## CYB5R2 (NADH-cytochrome b5 reductase), Macaca fascicularis

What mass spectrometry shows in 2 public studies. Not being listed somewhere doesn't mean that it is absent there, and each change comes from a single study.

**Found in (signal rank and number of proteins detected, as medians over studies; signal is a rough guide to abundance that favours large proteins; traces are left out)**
spinal cord — #330 of 5200 (1 study)
sperm — #430 of 1500 (1 study)
cerebral cortex — #960 of 5300 (1 study)